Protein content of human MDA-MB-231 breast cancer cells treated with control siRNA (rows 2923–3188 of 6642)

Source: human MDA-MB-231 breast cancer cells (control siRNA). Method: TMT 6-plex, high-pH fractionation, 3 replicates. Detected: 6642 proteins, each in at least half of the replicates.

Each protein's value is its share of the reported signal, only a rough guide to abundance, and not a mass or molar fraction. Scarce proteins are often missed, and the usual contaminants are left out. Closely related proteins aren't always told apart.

2923. SYNM (Synemin)  59 ppm
2924. NCOR2 (Nuclear receptor corepressor 2)  59 ppm
2925. RHOT2 (Mitochondrial Rho GTPase 2)  59 ppm
2926. CRAT (Carnitine O-acetyltransferase)  59 ppm
2927. MED14 (Mediator of RNA polymerase II transcription subunit 14)  59 ppm
2928. VPS51 (Vacuolar protein sorting-associated protein 51 homolog)  59 ppm
2929. NECAP2 (Adaptin ear-binding coat-associated protein 2)  59 ppm
2930. LEMD3 (Inner nuclear membrane protein Man1)  59 ppm
2931. LTN1 (E3 ubiquitin-protein ligase listerin)  59 ppm
2932. LAMB1 (Laminin subunit beta-1)  59 ppm
2933. COG4 (Conserved oligomeric Golgi complex subunit 4)  59 ppm
2934. CBR3 (Carbonyl reductase [NADPH] 3)  59 ppm
2935. XRCC4 (DNA repair protein XRCC4)  59 ppm
2936. POLR2G (DNA-directed RNA polymerase II subunit RPB7)  59 ppm
2937. NCBP2 (Nuclear cap-binding protein subunit 2)  59 ppm
2938. ELP2 (Elongator complex protein 2)  59 ppm
2939. EMC7 (Endoplasmic reticulum membrane protein complex subunit 7)  58 ppm
2940. PLAU (Urokinase-type plasminogen activator)  58 ppm
2941. NT5DC2 (5'-nucleotidase domain-containing protein 2)  58 ppm
2942. PRORP (Mitochondrial ribonuclease P catalytic subunit)  58 ppm
2943. RAB32 (Ras-related protein Rab-32)  58 ppm
2944. IFIT5 (Interferon-induced protein with tetratricopeptide repeats 5)  58 ppm
2945. TMEM126A (Transmembrane protein 126A)  58 ppm
2946. PRKACA (cAMP-dependent protein kinase catalytic subunit alpha)  58 ppm
2947. GCC1 (GRIP and coiled-coil domain-containing protein 1)  58 ppm
2948. NMES1 (Normal mucosa of esophagus-specific gene 1 protein)  58 ppm
2949. IRF2BP1 (Interferon regulatory factor 2-binding protein 1)  58 ppm
2950. TRMT1 (tRNA (guanine(26)-N(2))-dimethyltransferase)  58 ppm
2951. UBL4A (Ubiquitin-like protein 4A)  58 ppm
2952. MTCL2 (Microtubule cross-linking factor 2)  58 ppm
2953. VPS37B (Vacuolar protein sorting-associated protein 37B)  58 ppm
2954. NSRP1 (Nuclear speckle splicing regulatory protein 1)  58 ppm
2955. ATP6AP2 (Renin receptor)  58 ppm
2956. NFXL1 (NF-X1-type zinc finger protein NFXL1)  58 ppm
2957. QTRT1 (Queuine tRNA-ribosyltransferase catalytic subunit 1)  57 ppm
2958. AGFG1 (Arf-GAP domain and FG repeat-containing protein 1)  57 ppm
2959. NDUFA4 (Cytochrome c oxidase subunit NDUFA4)  57 ppm
2960. GTF2H4 (General transcription factor IIH subunit 4)  57 ppm
2961. TELO2 (Telomere length regulation protein TEL2 homolog)  57 ppm
2962. TAF7 (Transcription initiation factor TFIID subunit 7)  57 ppm
2963. OTUD6B (OTU domain containing 6B, isoform CRA_b)  57 ppm
2964. PROSER2 (Proline and serine-rich protein 2)  57 ppm
2965. VPS33A (Vacuolar protein sorting-associated protein 33A)  57 ppm
2966. DUSP23 (Dual specificity protein phosphatase 23)  57 ppm
2967. RAB9A (Ras-related protein Rab-9A)  57 ppm
2968. MAIP1 (m-AAA protease-interacting protein 1, mitochondrial)  57 ppm
2969. CDC16 (Cell division cycle protein 16 homolog)  57 ppm
2970. PSMF1 (Proteasome inhibitor PI31 subunit)  57 ppm
2971. RRP7A (Ribosomal RNA-processing protein 7 homolog A)  57 ppm
2972. ABHD11 (sn-1-specific diacylglycerol lipase ABHD11)  57 ppm
2973. STX3 (Syntaxin-3)  57 ppm
2974. STAM2 (Signal transducing adapter molecule 2)  57 ppm
2975. ABHD16A (Phosphatidylserine lipase ABHD16A)  57 ppm
2976. SNRPF (Small nuclear ribonucleoprotein F)  57 ppm
2977. DICER1 (Endoribonuclease Dicer)  57 ppm
2978. DIS3L2 (DIS3-like exonuclease 2)  57 ppm
2979. TMEM245 (Transmembrane protein 245)  57 ppm
2980. PRAF2 (PRA1 family protein 2)  57 ppm
2981. GTPBP10 (GTP-binding protein 10)  57 ppm
2982. CYP51A1 (Lanosterol 14-alpha demethylase)  57 ppm
2983. DDX52 (Probable ATP-dependent RNA helicase DDX52)  57 ppm
2984. KIF20A (Kinesin-like protein KIF20A)  57 ppm
2985. MAP1LC3B2 (Microtubule-associated protein 1 light chain 3 beta 2)  57 ppm
2986. CDKN2AIP (CDKN2A-interacting protein)  57 ppm
2987. ESPL1 (Separin)  57 ppm
2988. GORAB (RAB6-interacting golgin)  57 ppm
2989. CCDC50 (Coiled-coil domain-containing protein 50)  57 ppm
2990. EVI5 (Ecotropic viral integration site 5 protein homolog)  57 ppm
2991. MTR (Methionine synthase)  57 ppm
2992. MRPL4 (Large ribosomal subunit protein uL4m)  57 ppm
2993. PELP1 (Proline-, glutamic acid- and leucine-rich protein 1)  57 ppm
2994. BRD2 (Bromodomain-containing protein 2)  57 ppm
2995. GSTZ1 (Maleylacetoacetate isomerase)  57 ppm
2996. DARS2 (Aspartate--tRNA ligase, mitochondrial)  57 ppm
2997. SPC24 (Kinetochore protein Spc24)  56 ppm
2998. SRA1 (Steroid receptor RNA activator 1)  56 ppm
2999. REXO4 (RNA exonuclease 4)  56 ppm
3000. TTC12 (Tetratricopeptide repeat protein 12)  56 ppm
3001. ARHGAP12 (Rho GTPase-activating protein 12)  56 ppm
3002. ORC2 (Origin recognition complex subunit 2)  56 ppm
3003. CWF19L1 (CWF19-like protein 1)  56 ppm
3004. SLC25A4 (ADP/ATP translocase 1)  56 ppm
3005. POLR2C (DNA-directed RNA polymerase II subunit RPB3)  56 ppm
3006. EED (Polycomb protein EED)  56 ppm
3007. PQBP1 (Polyglutamine-binding protein 1)  56 ppm
3008. UBA52 (Ubiquitin-ribosomal protein eL40 fusion protein)  56 ppm
3009. YTHDF1 (YTH domain-containing family protein 1)  56 ppm
3010. FASTKD2 (FAST kinase domain-containing protein 2, mitochondrial)  56 ppm
3011. SMG9 (Nonsense-mediated mRNA decay factor SMG9)  56 ppm
3012. ARMC9 (LisH domain-containing protein ARMC9)  56 ppm
3013. ABCB10 (ATP-binding cassette sub-family B member 10, mitochondrial)  56 ppm
3014. FRMD6 (FERM domain-containing protein 6)  56 ppm
3015. SBF1 (Myotubularin-related protein 5)  56 ppm
3016. ARPP19 (cAMP-regulated phosphoprotein 19)  56 ppm
3017. MTMR1 (Myotubularin-related protein 1)  56 ppm
3018. GINS4 (DNA replication complex GINS protein SLD5)  56 ppm
3019. CYB5B (Cytochrome b5 type B)  55 ppm
3020. SH3BGRL (Adapter SH3BGRL)  55 ppm
3021. SCAMP4 (Secretory carrier-associated membrane protein 4)  55 ppm
3022. NSUN5 (28S rRNA (cytosine-C(5))-methyltransferase)  55 ppm
3023. C17orf75 (Protein Njmu-R1)  55 ppm
3024. RCC1L (RCC1-like G exchanging factor-like protein)  55 ppm
3025. SLC43A3 (Equilibrative nucleobase transporter 1)  55 ppm
3026. MRPS6 (Small ribosomal subunit protein bS6m)  55 ppm
3027. RALB (Ras-related protein Ral-B)  55 ppm
3028. MCUR1 (Mitochondrial calcium uniporter regulator 1)  55 ppm
3029. UQCRQ (Cytochrome b-c1 complex subunit 8)  55 ppm
3030. JAGN1 (Protein jagunal homolog 1)  55 ppm
3031. FAM162A (Protein FAM162A)  55 ppm
3032. MINPP1 (Multiple inositol polyphosphate phosphatase 1)  55 ppm
3033. CFAP298 (Cilia- and flagella-associated protein 298)  55 ppm
3034. GTF2H1 (General transcription factor IIH subunit 1)  55 ppm
3035. ITSN1 (Intersectin-1)  55 ppm
3036. ALDH3A2 (Aldehyde dehydrogenase family 3 member A2)  55 ppm
3037. DDT (D-dopachrome decarboxylase)  55 ppm
3038. TRIOBP (TRIO and F-actin-binding protein)  55 ppm
3039. CEP43 (Centrosomal protein 43)  55 ppm
3040. SAMD9 (Sterile alpha motif domain-containing protein 9)  55 ppm
3041. PNO1 (RNA-binding protein PNO1)  55 ppm
3042. MRM3 (rRNA methyltransferase 3, mitochondrial)  55 ppm
3043. PDIA5 (Protein disulfide-isomerase A5)  55 ppm
3044. UFM1 (Ubiquitin-fold modifier 1)  55 ppm
3045. CCDC9B (Coiled-coil domain-containing protein 9B)  55 ppm
3046. TAMM41 (Phosphatidate cytidylyltransferase, mitochondrial)  55 ppm
3047. CCZ1B (Vacuolar fusion protein CCZ1 homolog B)  54 ppm
3048. IST1 (IST1 homolog)  54 ppm
3049. GNAO1 (Guanine nucleotide-binding protein G(o) subunit alpha)  54 ppm
3050. RPA3 (Replication protein A 14 kDa subunit)  54 ppm
3051. HDHD5 (Haloacid dehalogenase-like hydrolase domain-containing 5)  54 ppm
3052. TNFRSF10A (Tumor necrosis factor receptor superfamily member 10A)  54 ppm
3053. MAPRE2 (Microtubule-associated protein RP/EB family member 2)  54 ppm
3054. MOB4 (MOB-like protein phocein)  54 ppm
3055. MTMR12 (Myotubularin-related protein 12)  54 ppm
3056. COG5 (Conserved oligomeric Golgi complex subunit 5)  54 ppm
3057. HAUS4 (HAUS augmin-like complex subunit 4)  54 ppm
3058. CD47 (Leukocyte surface antigen CD47)  54 ppm
3059. HMGA2 (High mobility group protein HMGI-C)  54 ppm
3060. SHC1 (SHC-transforming protein 1)  54 ppm
3061. FKBP15 (FK506-binding protein 15)  54 ppm
3062. ARFGEF1 (Brefeldin A-inhibited guanine nucleotide-exchange protein 1)  54 ppm
3063. TATDN1 (Putative deoxyribonuclease TATDN1)  54 ppm
3064. ATP6V1H (V-type proton ATPase subunit H)  54 ppm
3065. IFRD2 (Interferon-related developmental regulator 2)  54 ppm
3066. ARHGAP29 (Rho GTPase-activating protein 29)  54 ppm
3067. MAN1B1 (Endoplasmic reticulum mannosyl-oligosaccharide 1,2-alpha-mannosidase)  54 ppm
3068. YBX3 (Y-box-binding protein 3)  54 ppm
3069. WDR77 (Methylosome protein WDR77)  54 ppm
3070. CTBP2 (C-terminal-binding protein 2)  54 ppm
3071. ZFYVE16 (Zinc finger FYVE domain-containing protein 16)  54 ppm
3072. COMMD4 (COMM domain-containing protein 4)  54 ppm
3073. MAPK9 (Mitogen-activated protein kinase 9)  54 ppm
3074. TFB2M (Dimethyladenosine transferase 2, mitochondrial)  54 ppm
3075. HLA-C (HLA class I histocompatibility antigen, C alpha chain)  54 ppm
3076. RMDN3 (Regulator of microtubule dynamics protein 3)  54 ppm
3077. COG3 (Conserved oligomeric Golgi complex subunit 3)  54 ppm
3078. LPCAT1 (Lysophosphatidylcholine acyltransferase 1)  54 ppm
3079. STX12 (Syntaxin-12)  54 ppm
3080. CNOT9 (CCR4-NOT transcription complex subunit 9)  54 ppm
3081. THOC6 (THO complex subunit 6)  53 ppm
3082. BUB1 (Mitotic checkpoint serine/threonine-protein kinase BUB1)  53 ppm
3083. PACSIN3 (Protein kinase C and casein kinase substrate in neurons protein 3)  53 ppm
3084. GGA1 (ADP-ribosylation factor-binding protein GGA1)  53 ppm
3085. ZC3H7A (Zinc finger CCCH domain-containing protein 7A)  53 ppm
3086. LLGL1 (Lethal(2) giant larvae protein homolog 1)  53 ppm
3087. UBE2Q1 (Ubiquitin-conjugating enzyme E2 Q1)  53 ppm
3088. ATG7 (Ubiquitin-like modifier-activating enzyme ATG7)  53 ppm
3089. NAGK (N-acetyl-D-glucosamine kinase)  53 ppm
3090. AFAP1L2 (Actin filament-associated protein 1-like 2)  53 ppm
3091. UBA5 (Ubiquitin-like modifier-activating enzyme 5)  53 ppm
3092. STX6 (Syntaxin-6)  53 ppm
3093. SSU72 (RNA polymerase II subunit A C-terminal domain phosphatase SSU72)  53 ppm
3094. TAF6 (Transcription initiation factor TFIID subunit 6)  53 ppm
3095. GTF3C1 (General transcription factor 3C polypeptide 1)  53 ppm
3096. NXN (Nucleoredoxin)  53 ppm
3097. SMARCD2 (SWI/SNF-related matrix-associated actin-dependent regulator of chromatin subfamily D member 2)  53 ppm
3098. AUP1 (Lipid droplet-regulating VLDL assembly factor AUP1)  53 ppm
3099. GALNT3 (Polypeptide N-acetylgalactosaminyltransferase 3)  53 ppm
3100. NCS1 (Neuronal calcium sensor 1)  53 ppm
3101. FSCN1 (Fascin)  53 ppm
3102. RPIA (Ribose-5-phosphate isomerase)  53 ppm
3103. RTF2 (Replication termination factor 2)  53 ppm
3104. APIP (Methylthioribulose-1-phosphate dehydratase)  53 ppm
3105. PTPN9 (Tyrosine-protein phosphatase non-receptor type 9)  53 ppm
3106. MSRA (Mitochondrial peptide methionine sulfoxide reductase)  53 ppm
3107. COG7 (Conserved oligomeric Golgi complex subunit 7)  53 ppm
3108. GPHN (Gephyrin)  53 ppm
3109. ISG15 (Ubiquitin-like protein ISG15)  53 ppm
3110. TMEM30A (Cell cycle control protein 50A)  53 ppm
3111. COG2 (Conserved oligomeric Golgi complex subunit 2)  53 ppm
3112. STXBP3 (Syntaxin-binding protein 3)  53 ppm
3113. TTC27 (Tetratricopeptide repeat protein 27)  53 ppm
3114. EGLN1 (Egl nine homolog 1)  53 ppm
3115. ANTXR2 (Anthrax toxin receptor 2)  53 ppm
3116. CCNB2 (G2/mitotic-specific cyclin-B2)  53 ppm
3117. FBXO22 (F-box only protein 22)  53 ppm
3118. SNRPB2 (U2 small nuclear ribonucleoprotein B'')  53 ppm
3119. NOC4L (Nucleolar complex protein 4 homolog)  53 ppm
3120. AP1S2 (AP-1 complex subunit sigma-2)  53 ppm
3121. MBD2 (Methyl-CpG-binding domain protein 2)  53 ppm
3122. BPNT2 (Golgi-resident adenosine 3',5'-bisphosphate 3'-phosphatase)  53 ppm
3123. MROH1 (Maestro heat-like repeat-containing protein family member 1)  53 ppm
3124. GLMN (Glomulin)  53 ppm
3125. ATG3 (Ubiquitin-like-conjugating enzyme ATG3)  53 ppm
3126. MRI1 (Methylthioribose-1-phosphate isomerase)  53 ppm
3127. URI1 (Unconventional prefoldin RPB5 interactor 1)  53 ppm
3128. MORC2 (ATPase MORC2)  52 ppm
3129. HMGN3 (High mobility group nucleosome-binding domain-containing protein 3)  52 ppm
3130. MRPL43 (Large ribosomal subunit protein mL43)  52 ppm
3131. GPR89B (Golgi pH regulator B)  52 ppm
3132. TIMM13 (Mitochondrial import inner membrane translocase subunit Tim13)  52 ppm
3133. RBM6 (RNA-binding protein 6)  52 ppm
3134. GPX8 (Probable glutathione peroxidase 8)  52 ppm
3135. SDF2 (Stromal cell-derived factor 2)  52 ppm
3136. BCL2L13 (Bcl-2-like protein 13)  52 ppm
3137. RDH11 (Retinol dehydrogenase 11)  52 ppm
3138. ACBD6 (Acyl-CoA-binding domain-containing protein 6)  52 ppm
3139. ATG16L1 (Autophagy-related protein 16-1)  52 ppm
3140. RABL6 (Rab-like protein 6)  52 ppm
3141. HOMER3 (Homer protein homolog 3)  52 ppm
3142. IRF3 (Interferon regulatory factor 3)  52 ppm
3143. RAC2 (Ras-related C3 botulinum toxin substrate 2)  52 ppm
3144. ABHD14B (Putative protein-lysine deacylase ABHD14B)  52 ppm
3145. ALDH1A3 (Retinaldehyde dehydrogenase 3)  52 ppm
3146. XXYLT1 (Xyloside xylosyltransferase 1)  52 ppm
3147. RCL1 (RNA 3'-terminal phosphate cyclase-like protein)  52 ppm
3148. WIPI2 (WD repeat domain phosphoinositide-interacting protein 2)  52 ppm
3149. ATP5J2-PTCD1 (Protein ATP5J2-PTCD1)  52 ppm
3150. DR1 (Protein Dr1)  52 ppm
3151. CSNK1D (Casein kinase I isoform delta)  52 ppm
3152. CD2BP2 (CD2 antigen cytoplasmic tail-binding protein 2)  52 ppm
3153. STAMBPL1 (AMSH-like protease)  52 ppm
3154. USP16 (Ubiquitin carboxyl-terminal hydrolase 16)  52 ppm
3155. AAAS (Aladin)  52 ppm
3156. A0A096LPI6 (Uncharacterized protein)  52 ppm
3157. SRP19 (Signal recognition particle 19 kDa protein)  51 ppm
3158. PPP1R2 (Protein phosphatase inhibitor 2)  51 ppm
3159. DHCR7 (7-dehydrocholesterol reductase)  51 ppm
3160. EIF1AD (Probable RNA-binding protein EIF1AD)  51 ppm
3161. PAWR (PRKC apoptosis WT1 regulator protein)  51 ppm
3162. ACOT13 (Acyl-coenzyme A thioesterase 13)  51 ppm
3163. WDFY3 (WD repeat and FYVE domain-containing protein 3)  51 ppm
3164. LRCH4 (Leucine-rich repeat and calponin homology domain-containing protein 4)  51 ppm
3165. NDUFV2 (NADH dehydrogenase [ubiquinone] flavoprotein 2, mitochondrial)  51 ppm
3166. SEPTIN8 (Septin-8)  51 ppm
3167. CIAO2B (Cytosolic iron-sulfur assembly component 2B)  51 ppm
3168. MARS2 (Methionine--tRNA ligase, mitochondrial)  51 ppm
3169. ADO (2-aminoethanethiol dioxygenase)  51 ppm
3170. UQCRH (Cytochrome b-c1 complex subunit 6, mitochondrial)  51 ppm
3171. FLAD1 (FAD synthase)  51 ppm
3172. MEN1 (Menin)  51 ppm
3173. GPT2 (Alanine aminotransferase 2)  51 ppm
3174. PARN (Poly(A)-specific ribonuclease PARN)  51 ppm
3175. ASL (Argininosuccinate lyase)  51 ppm
3176. FRG1 (Protein FRG1)  51 ppm
3177. FTO (Alpha-ketoglutarate-dependent dioxygenase FTO)  51 ppm
3178. RABGEF1 (Rab5 GDP/GTP exchange factor)  51 ppm
3179. ATP5MG (ATP synthase F(0) complex subunit g, mitochondrial)  51 ppm
3180. IFIT2 (Interferon-induced protein with tetratricopeptide repeats 2)  51 ppm
3181. SUGP1 (SURP and G-patch domain-containing protein 1)  51 ppm
3182. ABLIM1 (Actin-binding LIM protein 1)  51 ppm
3183. SLC29A1 (Equilibrative nucleoside transporter 1)  51 ppm
3184. APPL2 (DCC-interacting protein 13-beta)  51 ppm
3185. MLKL (Mixed lineage kinase domain-like protein)  51 ppm
3186. DUS3L (tRNA-dihydrouridine(47) synthase [NAD(P)(+)]-like)  51 ppm
3187. HSPA12A (Heat shock 70 kDa protein 12A)  51 ppm
3188. EXOC6 (Exocyst complex component 6)  51 ppm